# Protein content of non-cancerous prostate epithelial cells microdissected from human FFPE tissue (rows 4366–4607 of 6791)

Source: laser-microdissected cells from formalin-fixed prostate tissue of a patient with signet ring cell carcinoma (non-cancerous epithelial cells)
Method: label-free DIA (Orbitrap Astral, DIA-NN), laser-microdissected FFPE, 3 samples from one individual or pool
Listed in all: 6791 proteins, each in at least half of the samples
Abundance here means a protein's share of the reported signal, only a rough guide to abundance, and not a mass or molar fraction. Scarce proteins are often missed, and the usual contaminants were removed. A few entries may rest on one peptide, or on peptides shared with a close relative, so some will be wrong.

rank	gene_name	description	amount (ppm)	found_in
4366	ATG7	Ubiquitin-like modifier-activating enzyme ATG7	19	3/3
4367	ATP9B	Probable phospholipid-transporting ATPase IIB	19	3/3
4368	INTS13	Integrator complex subunit 13	19	3/3
4369	MTHFS	5-formyltetrahydrofolate cyclo-ligase	19	3/3
4370	STRBP	Spermatid perinuclear RNA-binding protein	19	3/3
4371	MAD2L1	Mitotic spindle assembly checkpoint protein MAD2A	19	3/3
4372	RABL2A/RABL2B	Rab-like protein 2A	19	3/3
4373	PDK1	[Pyruvate dehydrogenase (acetyl-transferring)] kinase isozyme 1, mitochondrial	19	3/3
4374	DHX37	Probable ATP-dependent RNA helicase DHX37	19	3/3
4375	TDRKH	Tudor and KH domain-containing protein	19	3/3
4376	FGD4	FYVE, RhoGEF and PH domain-containing protein 4	19	3/3
4377	COIL	Coilin	19	3/3
4378	LMTK2	Serine/threonine-protein kinase LMTK2	19	3/3
4379	STAC2	SH3 and cysteine-rich domain-containing protein 2	19	3/3
4380	FAM241B	Protein FAM241B	19	3/3
4381	DMD	Dystrophin	19	3/3
4382	SLC67A1	Solute carrier family 67 member A1	19	3/3
4383	MAP2K3	Dual specificity mitogen-activated protein kinase kinase 3	19	3/3
4384	CCDC186	Coiled-coil domain-containing protein 186	19	3/3
4385	AMACR	Alpha-methylacyl-CoA racemase	19	3/3
4386	FAS	Tumor necrosis factor receptor superfamily member 6	19	3/3
4387	RYR3	Ryanodine receptor 3	19	3/3
4388	RFX1	MHC class II regulatory factor RFX1	19	3/3
4389	SZRD1	SUZ RNA-binding domain-containing	19	3/3
4390	KHDRBS3	KH domain-containing, RNA-binding, signal transduction-associated protein 3	19	3/3
4391	STAM	Signal transducing adapter molecule 1	19	3/3
4392	UACA	Uveal autoantigen with coiled-coil domains and ankyrin repeats	19	3/3
4393	PAAF1	Proteasomal ATPase-associated factor 1	19	3/3
4394	HSD17B6	17-beta-hydroxysteroid dehydrogenase type 6	19	3/3
4395	MICOS13	MICOS complex subunit MIC13	19	3/3
4396	PPP1R12C	Protein phosphatase 1 regulatory subunit 12C	19	3/3
4397	APIP	Methylthioribulose-1-phosphate dehydratase	19	3/3
4398	PAK1IP1	p21-activated protein kinase-interacting protein 1	19	3/3
4399	GTF2F2	General transcription factor IIF subunit 2	19	3/3
4400	STRN4	Striatin-4	19	3/3
4401	FAM8A1	Protein FAM8A1	19	3/3
4402	OAS3	2'-5'-oligoadenylate synthase 3	19	3/3
4403	CPOX	Oxygen-dependent coproporphyrinogen-III oxidase, mitochondrial	19	3/3
4404	LPL	Lipoprotein lipase	19	2/3
4405	APOOL	MICOS complex subunit MIC27	19	3/3
4406	FOXK1	Forkhead box protein K1	19	3/3
4407	LZIC	Protein LZIC	19	3/3
4408	BRAF	Serine/threonine-protein kinase B-raf	19	3/3
4409	GIT2	ARF GTPase-activating protein GIT2	19	3/3
4410	MFSD5	Molybdate-anion transporter	19	3/3
4411	ARID3B	AT-rich interactive domain-containing protein 3B	19	3/3
4412	NBEA	Neurobeachin	19	3/3
4413	GPX2	Glutathione peroxidase 2	19	3/3
4414	MUC2	Mucin-2	19	2/3
4415	EHMT2	Histone-lysine N-methyltransferase EHMT2	19	3/3
4416	MRPL58	Large ribosomal subunit protein mL62	19	3/3
4417	CLCN7	H(+)/Cl(-) exchange transporter 7	19	3/3
4418	PHYHIPL	Phytanoyl-CoA hydroxylase-interacting protein-like	19	3/3
4419	SRPX	Sushi repeat-containing protein SRPX	19	3/3
4420	GNMT	Glycine N-methyltransferase	19	2/3
4421	COMMD9	COMM domain-containing protein 9	19	3/3
4422	DNAJC5	DnaJ homolog subfamily C member 5	19	3/3
4423	PTRH2	Peptidyl-tRNA hydrolase 2, mitochondrial	19	3/3
4424	RBM26	RNA-binding protein 26	19	3/3
4425	HSD17B7	3-keto-steroid reductase/17-beta-hydroxysteroid dehydrogenase 7	19	3/3
4426	FXYD3	FXYD domain-containing ion transport regulator 3	19	2/3
4427	MTRES1	Mitochondrial transcription rescue factor 1	19	3/3
4428	GDA	Guanine deaminase	19	3/3
4429	ATRX	Transcriptional regulator ATRX	19	3/3
4430	CDK7	Cyclin-dependent kinase 7	19	3/3
4431	RBM27	RNA-binding protein 27	19	3/3
4432	PWP2	Periodic tryptophan protein 2 homolog	19	3/3
4433	GORASP1	Golgi reassembly-stacking protein 1	19	3/3
4434	MTHFR	Methylenetetrahydrofolate reductase (NADPH)	19	3/3
4435	CDC23	Cell division cycle protein 23 homolog	19	3/3
4436	EMB	Embigin	19	2/3
4437	SCO2	Protein SCO2 homolog, mitochondrial	19	3/3
4438	PIK3R1	Phosphatidylinositol 3-kinase regulatory subunit alpha	19	3/3
4439	KLHL22	Kelch-like protein 22	19	3/3
4440	ALG6	Dolichyl pyrophosphate Man9GlcNAc2 alpha-1,3-glucosyltransferase	19	3/3
4441	MBNL1	Muscleblind-like protein 1	19	3/3
4442	SOWAHC	Ankyrin repeat domain-containing protein SOWAHC	19	3/3
4443	SH3BGRL2	SH3 domain-binding glutamic acid-rich-like protein 2	19	3/3
4444	F12	Coagulation factor XII	19	3/3
4445	PEX12	Peroxisome assembly protein 12	19	3/3
4446	PPAN	Suppressor of SWI4 1 homolog	19	3/3
4447	P3H4	Endoplasmic reticulum protein SC65	19	3/3
4448	RANBP10	Ran-binding protein 10	19	3/3
4449	PHKA1	Phosphorylase b kinase regulatory subunit alpha, skeletal muscle isoform	19	3/3
4450	NFIA	Nuclear factor 1 A-type	19	3/3
4451	DNAJB6	DnaJ homolog subfamily B member 6	19	3/3
4452	FAIM	Fas apoptotic inhibitory molecule 1	19	3/3
4453	AUP1	Lipid droplet-regulating VLDL assembly factor AUP1	19	3/3
4454	CCDC25	Coiled-coil domain-containing protein 25	18	3/3
4455	C6orf132	Uncharacterized protein C6orf132	18	3/3
4456	PHYKPL	5-phosphohydroxy-L-lysine phospho-lyase	18	3/3
4457	EBNA1BP2	Probable rRNA-processing protein EBP2	18	3/3
4458	PMM1	Phosphomannomutase 1	18	3/3
4459	CTNNAL1	Alpha-catulin	18	3/3
4460	CFDP1	Craniofacial development protein 1	18	3/3
4461	QSOX2	Sulfhydryl oxidase 2	18	3/3
4462	ST3GAL1	CMP-N-acetylneuraminate-beta-galactosamide-alpha-2,3-sialyltransferase 1	18	2/3
4463	USP48	Ubiquitin carboxyl-terminal hydrolase 48	18	3/3
4464	MISP3	Uncharacterized protein MISP3	18	3/3
4465	GAL3ST2	Galactose-3-O-sulfotransferase 2	18	2/3
4466	RSF1	Remodeling and spacing factor 1	18	3/3
4467	SMARCD1	SWI/SNF-related matrix-associated actin-dependent regulator of chromatin subfamily D member 1	18	3/3
4468	NIP7	60S ribosome subunit biogenesis protein NIP7 homolog	18	3/3
4469	SMAD4	Mothers against decapentaplegic homolog 4	18	3/3
4470	ADO	2-aminoethanethiol dioxygenase	18	3/3
4471	METTL26	Methyltransferase-like 26	18	3/3
4472	LAGE3	EKC/KEOPS complex subunit LAGE3	18	3/3
4473	CDC40	Pre-mRNA-processing factor 17	18	3/3
4474	PSAT1	Phosphoserine aminotransferase	18	3/3
4475	IRF5	Interferon regulatory factor 5	18	3/3
4476	GNG7	Guanine nucleotide-binding protein G(I)/G(S)/G(O) subunit gamma-7	18	3/3
4477	MTR	Methionine synthase	18	3/3
4478	LAMA3	Laminin subunit alpha-3	18	3/3
4479	MAN1A1	Mannosyl-oligosaccharide 1,2-alpha-mannosidase IA	18	3/3
4480	DDX28	Probable ATP-dependent RNA helicase DDX28	18	3/3
4481	SIDT2	SID1 transmembrane family member 2	18	3/3
4482	RAB11FIP2	Rab11 family-interacting protein 2	18	2/3
4483	SVIP	Small VCP/p97-interacting protein	18	3/3
4484	PIP5K1A	Phosphatidylinositol 4-phosphate 5-kinase type-1 alpha	18	3/3
4485	FKBP10	Peptidyl-prolyl cis-trans isomerase FKBP10	18	3/3
4486	TBC1D10B	TBC1 domain family member 10B	18	3/3
4487	TAF15	TATA-binding protein-associated factor 2N	18	3/3
4488	CTDP1	RNA polymerase II subunit A C-terminal domain phosphatase	18	3/3
4489	ABHD17B	Alpha/beta hydrolase domain-containing protein 17B	18	3/3
4490	COQ7	NADPH-dependent 3-demethoxyubiquinone 3-hydroxylase, mitochondrial	18	3/3
4491	ARHGEF11	Rho guanine nucleotide exchange factor 11	18	3/3
4492	SNX25	Sorting nexin-25	18	3/3
4493	SEC14L3	SEC14-like protein 3	18	3/3
4494	SLC34A2	Sodium-dependent phosphate transport protein 2B	18	2/3
4495	IREB2	Iron-responsive element-binding protein 2	18	3/3
4496	TTC27	Tetratricopeptide repeat protein 27	18	3/3
4497	MTA3	Metastasis-associated protein MTA3	18	3/3
4498	EFR3A	Protein EFR3 homolog A	18	3/3
4499	TRAPPC10	Trafficking protein particle complex subunit 10	18	3/3
4500	PMF1	Polyamine-modulated factor 1	18	3/3
4501	RXRB	Retinoic acid receptor RXR-beta	18	3/3
4502	C2CD5	C2 domain-containing protein 5	18	3/3
4503	IGKV1-5	Immunoglobulin kappa variable 1-5	18	3/3
4504	PIGG	GPI ethanolamine phosphate transferase 2, catalytic subunit	18	3/3
4505	RIPK1	Receptor-interacting serine/threonine-protein kinase 1	18	3/3
4506	KCTD21/KCTD1	BTB/POZ domain-containing protein KCTD21	18	3/3
4507	POLR1A	DNA-directed RNA polymerase I subunit RPA1	18	3/3
4508	MAPT	Microtubule-associated protein tau	18	3/3
4509	CASP6	Caspase-6	18	3/3
4510	NPDC1	Neural proliferation differentiation and control protein 1	18	2/3
4511	IMP4	U3 small nucleolar ribonucleoprotein protein IMP4	18	3/3
4512	ABCC6	ATP-binding cassette sub-family C member 6	18	2/3
4513	WDR54	WD repeat-containing protein 54	18	3/3
4514	OPTN	Optineurin	18	3/3
4515	ECE1	Endothelin-converting enzyme 1	18	3/3
4516	RBCK1	RanBP-type and C3HC4-type zinc finger-containing protein 1	18	3/3
4517	PCSK5	Proprotein convertase subtilisin/kexin type 5	18	3/3
4518	ERBB3	Receptor tyrosine-protein kinase erbB-3	18	3/3
4519	AKAP12	A-kinase anchor protein 12	18	3/3
4520	PLOD3	Multifunctional procollagen lysine hydroxylase and glycosyltransferase LH3	18	3/3
4521	IGLV3-25/IGLV3-27	Immunoglobulin lambda variable 3-25	18	3/3
4522	SNPH	Syntaphilin	18	2/3
4523	RAB32	Ras-related protein Rab-32	18	3/3
4524	UBP1	Upstream-binding protein 1	18	3/3
4525	PSME4	Proteasome activator complex subunit 4	18	3/3
4526	IFI16	Gamma-interferon-inducible protein 16	18	3/3
4527	QRSL1	Glutamyl-tRNA(Gln) amidotransferase subunit A, mitochondrial	18	3/3
4528	COL16A1	Collagen alpha-1(XVI) chain	18	3/3
4529	PARP4	Protein mono-ADP-ribosyltransferase PARP4	18	3/3
4530	TMCO4	Transmembrane and coiled-coil domain-containing protein 4	18	3/3
4531	TTC13	Tetratricopeptide repeat protein 13	18	3/3
4532	CISD1	CDGSH iron-sulfur domain-containing protein 1	18	3/3
4533	DDX20	Probable ATP-dependent RNA helicase DDX20	18	3/3
4534	TUT7	Terminal uridylyltransferase 7	18	3/3
4535	TIMM50	Mitochondrial import inner membrane translocase subunit TIM50	18	3/3
4536	BBX	HMG box transcription factor BBX	18	3/3
4537	ATM	Serine-protein kinase ATM	18	3/3
4538	STK38	Serine/threonine-protein kinase 38	18	3/3
4539	TPPP	Tubulin polymerization-promoting protein	18	3/3
4540	COMTD1	Catechol O-methyltransferase domain-containing protein 1	18	3/3
4541	RPF2	Ribosome production factor 2 homolog	18	3/3
4542	TOR3A	Torsin-3A	18	3/3
4543	OSBPL10	Oxysterol-binding protein-related protein 10	18	3/3
4544	PREPL	Prolyl endopeptidase-like	18	3/3
4545	ELN	Elastin	18	3/3
4546	COLGALT1	Procollagen galactosyltransferase 1	18	3/3
4547	CYP7B1	Cytochrome P450 7B1	18	3/3
4548	RBM7	RNA-binding protein 7	18	3/3
4549	RRP1B	Ribosomal RNA processing protein 1 homolog B	18	3/3
4550	TIGAR	Fructose-2,6-bisphosphatase TIGAR	18	3/3
4551	DCAF8	DDB1- and CUL4-associated factor 8	18	3/3
4552	CHUK	Inhibitor of nuclear factor kappa-B kinase subunit alpha	18	3/3
4553	VPS37A	Vacuolar protein sorting-associated protein 37A	18	3/3
4554	UTP20	Small subunit processome component 20 homolog	18	3/3
4555	MAX	Protein max	18	3/3
4556	PPP6R1	Serine/threonine-protein phosphatase 6 regulatory subunit 1	18	3/3
4557	MAN2A2	Alpha-mannosidase 2x	18	3/3
4558	C2orf49	Ashwin	18	3/3
4559	BRCC3	Lys-63-specific deubiquitinase BRCC36	18	3/3
4560	DLG3	Disks large homolog 3	18	3/3
4561	UBE2Z	Ubiquitin-conjugating enzyme E2 Z	18	3/3
4562	ARIH1	E3 ubiquitin-protein ligase ARIH1	18	3/3
4563	DHX38	Pre-mRNA-splicing factor ATP-dependent RNA helicase PRP16	18	3/3
4564	ZMYM3	Zinc finger MYM-type protein 3	18	3/3
4565	STIM2	Stromal interaction molecule 2	18	3/3
4566	PDZD11	PDZ domain-containing protein 11	18	3/3
4567	MAP3K5	Mitogen-activated protein kinase kinase kinase 5	18	3/3
4568	CNOT10	CCR4-NOT transcription complex subunit 10	18	3/3
4569	CARMIL1	F-actin-uncapping protein LRRC16A	18	3/3
4570	NNMT	Nicotinamide N-methyltransferase	18	2/3
4571	POSTN	Periostin	18	3/3
4572	GSPT2	Eukaryotic peptide chain release factor GTP-binding subunit ERF3B	18	3/3
4573	LETMD1	LETM1 domain-containing protein 1	18	3/3
4574	C8G	Complement component C8 gamma chain	18	3/3
4575	PTEN	Phosphatidylinositol 3,4,5-trisphosphate 3-phosphatase and dual-specificity protein phosphatase PTEN	18	3/3
4576	SIRT3	NAD-dependent protein deacetylase sirtuin-3, mitochondrial	18	3/3
4577	ELF1	ETS-related transcription factor Elf-1	18	3/3
4578	EXOSC5	Exosome complex component RRP46	18	3/3
4579	YTHDC2	3'-5' RNA helicase YTHDC2	17	3/3
4580	SMOC1	SPARC-related modular calcium-binding protein 1	17	3/3
4581	COQ10B	Coenzyme Q-binding protein COQ10 homolog B, mitochondrial	17	3/3
4582	PITPNM1	Membrane-associated phosphatidylinositol transfer protein 1	17	3/3
4583	NEK10	Serine/threonine-protein kinase Nek10	17	3/3
4584	SLC12A4	Solute carrier family 12 member 4	17	3/3
4585	VWA2	von Willebrand factor A domain-containing protein 2	17	3/3
4586	DNAJB12	DnaJ homolog subfamily B member 12	17	3/3
4587	NCALD	Neurocalcin-delta	17	3/3
4588	SLU7	Pre-mRNA-splicing factor SLU7	17	3/3
4589	INTS12	Integrator complex subunit 12	17	3/3
4590	ITCH	E3 ubiquitin-protein ligase Itchy homolog	17	3/3
4591	DPP9	Dipeptidyl peptidase 9	17	3/3
4592	ARMT1	Damage-control phosphatase ARMT1	17	3/3
4593	RPL37A	Large ribosomal subunit protein eL43	17	3/3
4594	B4GALT7	Beta-1,4-galactosyltransferase 7	17	3/3
4595	FAM83F	Protein FAM83F	17	3/3
4596	TATDN1	Deoxyribonuclease TATDN1	17	3/3
4597	VAV2	Guanine nucleotide exchange factor VAV2	17	3/3
4598	DMAP1	DNA methyltransferase 1-associated protein 1	17	3/3
4599	PIK3R2	Phosphatidylinositol 3-kinase regulatory subunit beta	17	3/3
4600	TPBG	Trophoblast glycoprotein	17	3/3
4601	STARD7	StAR-related lipid transfer protein 7, mitochondrial	17	3/3
4602	EIF3M	Eukaryotic translation initiation factor 3 subunit M	17	3/3
4603	INTS5	Integrator complex subunit 5	17	3/3
4604	TBCE	Tubulin-specific chaperone E	17	3/3
4605	RPAP3	RNA polymerase II-associated protein 3	17	3/3
4606	LIPT2	Octanoyl-[acyl-carrier-protein]:protein N-octanoyltransferase LIPT2, mitochondrial	17	3/3
4607	GON7	EKC/KEOPS complex subunit GON7	17	3/3